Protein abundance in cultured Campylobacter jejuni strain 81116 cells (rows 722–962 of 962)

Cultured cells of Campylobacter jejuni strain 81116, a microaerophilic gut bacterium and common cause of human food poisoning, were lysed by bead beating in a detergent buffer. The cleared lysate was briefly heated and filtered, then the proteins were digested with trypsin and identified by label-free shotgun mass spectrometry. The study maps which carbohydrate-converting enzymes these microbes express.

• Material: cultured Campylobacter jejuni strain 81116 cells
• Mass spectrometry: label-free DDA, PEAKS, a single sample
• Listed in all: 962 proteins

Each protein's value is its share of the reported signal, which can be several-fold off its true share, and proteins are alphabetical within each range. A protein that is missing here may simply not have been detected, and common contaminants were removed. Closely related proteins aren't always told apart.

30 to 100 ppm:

| gene | protein name |
| --- | --- |
| alr | Alanine racemase |
| amiA | N-acetylmuramoyl-L-alanine amidase |
| Cj0327 | Endoribonuclease L-PSP family protein |
| Cj0419 | Histidine triad (HIT) family protein |
| Cj0608 | Outer membrane efflux protein |
| Cj0610c | Periplasmic protein |
| Cj0647 | 3-deoxy-D-manno-octulosonate 8-phosphate phosphatase KdsC |
| Cj0787 | Uncharacterized protein |
| Cj1009c | Conserved hypothetical proetin Cj1009c |
| Cj1057c | Exodeoxyribonuclease VII small subunit |
| Cj1194 | Phosphate transporter |
| Cj1276c | Integral membrane protein |
| Cj1532 | Periplasmic protein |
| Cj1608 | Two-component regulator |
| cobB | NAD-dependent protein deacylase |
| csrA | Translational regulator CsrA |
| exbD3 | ExbD/tolR family transport protein |
| fliS | Flagellar secretion chaperone FliS |
| hemA | Glutamyl-tRNA reductase |
| hydC | Ni/Fe-hydrogenase B-type cytochrome subunit |
| pglH | GalNAc-alpha-(1->4)-GalNAc-alpha-(1->3)-diNAcBac-PP-undecaprenol alpha-1,4-N-acetyl-D-galactosaminyltransferase |
| queF | NADPH-dependent 7-cyano-7-deazaguanine reductase |
| truD | tRNA pseudouridine synthase D |
| uvrB | UvrABC system protein B |

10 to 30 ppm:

| gene | protein |
| --- | --- |
| aas | 2-acylglycerophosphoethanolamine acyltransferase / acyl-acyl carrier protein synthetase |
| aroC | Chorismate synthase |
| bioA | Adenosylmethionine-8-amino-7-oxononanoate aminotransferase |
| cdtB | Cytolethal distending toxin B |
| cgb | Single domain haemoglobin |
| Cj0005c | Molydopterin containing oxidoreductase |
| Cj0031 | site-specific DNA-methyltransferase (adenine-specific) |
| Cj0044c | Flagellar Assembly Protein A N-terminal region domain-containing protein |
| Cj0045c | Iron-binding protein |
| Cj0054c | Cytokinin riboside 5'-monophosphate phosphoribohydrolase |
| Cj0067 | Amidohydrolase family protein |
| Cj0100 | ParA family protein |
| Cj0159c | 6-carboxy-5 6 7 8-tetrahydropterin synthase |
| Cj0199c | Periplasmic protein |
| Cj0225 | Acetyltransferase |
| Cj0270 | Probable tautomerase Cj0270 |
| Cj0294 | MoeB/ThiF family protein |
| Cj0352 | Transmembrane protein |
| Cj0353c | Phosphatase |
| Cj0376 | Periplasmic protein |
| Cj0377 | AAA family ATPase |
| Cj0411 | ATP/GTP binding protein |
| Cj0412 | ATP/GTP binding protein |
| Cj0436 | Pyridoxamine 5'-phosphate oxidase |
| Cj0447 | NUDIX hydrolase family protein |
| Cj0468 | Amino-acid ABC transporter integral membrane protein |
| Cj0469 | Probable ABC transporter ATP-binding protein PEB1C |
| Cj0556 | Amidohydrolase family protein |
| Cj0605 | Amidohydrolase |
| Cj0631c | Ribonuclease |
| Cj0649 | OstA family protein |
| Cj0705 | GTP cyclohydrolase 1 type 2 homolog |
| Cj0773c | Binding-protein dependent transport system permease protein |
| Cj0791c | Aminotransferase |
| Cj0842 | Lipoprotein |
| Cj0854c | Periplasmic protein |
| Cj0874c | Cytochrome C |
| Cj0919c | ABC-type amino-acid transporter permease protein |
| Cj0928 | Integral membrane protein (DedA family) |
| Cj0939c | Uncharacterized protein |
| Cj0941c | Permease |
| Cj0947c | Carbon-nitrogen hydrolase |
| Cj0977 | PaaI family thioesterase |
| Cj0978c | Lipoprotein |
| Cj0984 | Uncharacterized protein Cj0984 |
| Cj1062 | CinA-like protein |
| Cj1084c | ATP/GTP-binding protein |
| Cj1089c | GGDEF domain-containing protein |
| Cj1115c | Phosphatidylserine decarboxylase-related protein |
| Cj1235 | Peptidase M23 family protein |
| Cj1237c | Phosphatase |
| Cj1242 | Invasion antigen CiaC |
| Cj1245c | Membrane protein |
| Cj1356c | Integral membrane protein |
| Cj1371 | Periplasmic protein (VacJ homolog) |
| Cj1374c | dITP/XTP pyrophosphatase |
| Cj1416c | cytidylyltransferase |
| Cj1515c | Carboxynorspermidine/carboxyspermidine decarboxylase |
| Cj1574c | NADH dehydrogenase |
| Cj1627c | DUF4261 domain-containing protein |
| Cj1649 | Lipoprotein |
| Cj1680c | Periplasmic protein |
| Cj1715 | Acetyltransferase |
| cmoB | tRNA U34 carboxymethyltransferase |
| cynT | Carbonic anhydrase |
| cysE | Serine acetyltransferase |
| dapF | Diaminopimelate epimerase |
| dctA | C4-dicarboxylate transport protein |
| def | Peptide deformylase |
| der | GTPase Der |
| dnaB | Replicative DNA helicase |
| dnaG | DNA primase |
| dnaX | DNA polymerase III subunit gamma/tau |
| dprA | DNA processing protein A |
| dut | dUTPase |
| feoB | Fe(2+) transporter FeoB |
| flaG | Flagellar protein |
| flgG2 | Flagellar basal-body rod protein |
| flgS | histidine kinase |
| flhF | Flagellar biosynthesis protein FlhF |
| fmt | Methionyl-tRNA formyltransferase |
| ftsZ | Cell division protein FtsZ |
| glcD | Glycolate oxidase subunit D |
| hisF2 | Putative imidazole glycerol phosphate synthase subunit hisF2 |
| hspR | Heat shock transcriptional regulator |
| htrB | Lipid A biosynthesis lauroyl acyltransferase |
| hypA | Hydrogenase maturation factor HypA |
| hypB | Hydrogenase isoenzymes formation protein |
| hypC | Hydrogenase isoenzymes formation protein |
| hypD | Hydrogenase isoenzymes formation protein |
| kdpD | Truncated KdpD protein |
| mnmE | tRNA modification GTPase MnmE |
| moaD | Molybdopterin converting factor subunit 1 |
| murC | UDP-N-acetylmuramate--L-alanine ligase |
| nadE | NH(3)-dependent NAD(+) synthetase |
| nadK | NAD kinase |
| nssR | Transcriptional regulator |
| nuoL | NADH-quinone oxidoreductase subunit L |
| pglA | N,N'-diacetylbacillosaminyl-diphospho-undecaprenol alpha-1,3-N-acetylgalactosaminyltransferase |
| pglG | Integral membrane protein |
| pglK | Protein glycosylation K |
| pseG | UDP-2,4-diacetamido-2,4,6-trideoxy-beta-L-altropyranose hydrolase |
| pstS | Periplasmic phosphate binding protein |
| purN | Phosphoribosylglycinamide formyltransferase |
| queC | 7-cyano-7-deazaguanine synthase |
| rbfA | Ribosome-binding factor A |
| rimO | Ribosomal protein uS12 methylthiotransferase RimO |
| rsmH | Ribosomal RNA small subunit methyltransferase H |
| selA | L-seryl-tRNA(Sec) selenium transferase |
| surE | 5'-nucleotidase SurE |
| tmk | Thymidylate kinase |
| trmB | tRNA (guanine-N(7)-)-methyltransferase |
| tsaD | tRNA N6-adenosine threonylcarbamoyltransferase |
| tyrA | Prephenate dehydrogenase |
| ung | Uracil-DNA glycosylase |
| ybeY | Endoribonuclease YbeY |

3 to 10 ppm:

| gene | name |
| --- | --- |
| aroA | 3-phosphoshikimate 1-carboxyvinyltransferase |
| cas9 | CRISPR-associated endonuclease Cas9 |
| Cj0004c | Monohaem cytochrome C |
| Cj0119 | Hydrolase |
| Cj0156c | Ribosomal RNA small subunit methyltransferase E |
| Cj0184c | Serine/threonine protein phosphatase |
| Cj0188c | Bifunctional NAD(P)H-hydrate repair enzyme |
| Cj0189c | HTH OST-type domain-containing protein |
| Cj0286c | UDP-2 3-diacylglucosamine diphosphatase |
| Cj0313 | Integral membrane protein |
| Cj0369c | Ferredoxin domain-containing integral membrane protein |
| Cj0391c | Hydrogenase-4 component G |
| Cj0524 | Na/Pi-cotransporter protein |
| Cj0550 | Uncharacterized protein |
| Cj0644 | TatD-related deoxyribonuclease protein |
| Cj0660c | Transmembrane protein |
| Cj0691 | Membrane protein |
| Cj0692c | Membrane protein |
| Cj0796c | Hydrolase |
| Cj0859c | Flagella secreted protein |
| Cj0879c | Periplasmic protein |
| Cj0890c | Sensory transduction transcriptional regulator |
| Cj0892c | Periplasmic protein |
| Cj0949c | Peptidyl-arginine deiminase family protein |
| Cj0957c | RNA-binding protein KhpB N-terminal domain-containing protein |
| Cj1155c | Copper-transporting ATPase |
| Cj1161c | Copper-transporting ATPase |
| Cj1163c | Cation transport protein |
| Cj1191c | PAS domain containing signal-transduction sensor protein |
| Cj1233 | phosphoglycolate phosphatase |
| Cj1244 | Radical SAM domain protein |
| Cj1277c | ABC transporter ATP-binding protein |
| Cj1295 | DUF4910 domain-containing protein |
| Cj1340c | 6-hydroxymethylpterin diphosphokinase MptE-like domain-containing protein |
| Cj1372 | Periplasmic protein |
| Cj1373 | Ntegral membrane protein |
| Cj1375 | Multidrug efflux transporter |
| Cj1377c | Ferredoxin |
| Cj1450 | ATP/GTP-binding protein |
| Cj1481c | DNA 3'-5' helicase |
| Cj1484c | Membrane protein |
| Cj1507c | Regulatory protein |
| Cj1514c | Molecular chaperone TorD family protein |
| Cj1631c | DUF3135 domain-containing protein |
| Cj1633 | ATP-binding protein |
| Cj1653c | Lipoprotein |
| dccS | histidine kinase |
| dfp | Coenzyme A biosynthesis bifunctional protein CoaBC |
| dnaE | DNA polymerase III subunit alpha |
| fliE | Flagellar hook-basal body complex protein FliE |
| fliI | Flagellum-specific ATP synthase |
| fliP | Flagellar biosynthetic protein FliP |
| folB | Dihydroneopterin aldolase |
| gmk | Guanylate kinase |
| hemN | Oxygen-independent coproporphyrinogen III oxidase |
| hydA2 | Ni/Fe-hydrogenase small subunit |
| hypF | Carbamoyltransferase |
| ispH | 4-hydroxy-3-methylbut-2-enyl diphosphate reductase |
| kpsS | Capsule polysaccharide modification protein |
| leuB | 3-isopropylmalate dehydrogenase |
| lpxB | Lipid-A-disaccharide synthase |
| miaB | tRNA-2-methylthio-N(6)-dimethylallyladenosine synthase |
| moaA | GTP 3',8-cyclase |
| mobB | Molybdopterin-guanine dinucleotide biosynthesis protein |
| mqnA | Chorismate dehydratase |
| mrsA | Peptide methionine sulfoxide reductase MsrA |
| mutS | Endonuclease MutS2 |
| nuoH | NADH-quinone oxidoreductase subunit H |
| pcm | Protein-L-isoaspartate O-methyltransferase |
| pdxJ | Pyridoxine 5'-phosphate synthase |
| pldA | Phosphatidylcholine 1-acylhydrolase |
| pyrF | Orotidine 5'-phosphate decarboxylase |
| racS | histidine kinase |
| radA | DNA repair protein RadA |
| recG | ATP-dependent DNA helicase |
| ribA | GTP cyclohydrolase II |
| rnc | Ribonuclease 3 |
| rpoN | RNA polymerase sigma-54 factor |
| ruvB | Holliday junction branch migration complex subunit RuvB |
| tgt | Queuine tRNA-ribosyltransferase |
| trmA | tRNA/tmRNA (uracil-C(5))-methyltransferase |

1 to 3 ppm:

| gene | protein name |
| --- | --- |
| Cj0133 | Glycoprotease family protein |
| Cj0142c | ABC transporter ATP-binding protein |
| Cj0507 | Nucleoside triphosphate pyrophosphatase |
| Cj0839c | Uncharacterized protein |
| Cj0849c | Flagellar hook-length control protein-like C-terminal domain-containing protein |
| Cj0888c | ABC transport system ATP-binding protein |
| Cj0965c | Acyl-CoA thioester hydrolase |
| Cj1361c | Histidine phosphotransferase |
| Cj1637c | Periplasmic protein |
| Cj1709c | Pseudouridine synthase |
| Cj1712 | Nucleoside phosphorylase domain-containing protein |
| coaE | Dephospho-CoA kinase |
| leuA | 2-isopropylmalate synthase |
| lpxK | Tetraacyldisaccharide 4'-kinase |
| proB | Glutamate 5-kinase |
| proC | Pyrroline-5-carboxylate reductase |
| selD | Selenide, water dikinase |
| uvrC | UvrABC system protein C |

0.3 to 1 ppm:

| symbol | description |
| --- | --- |
| Cj0040 | PTS EIIA type-2 domain-containing protein |
| kefB | Glutathione-regulated potassium-efflux system protein |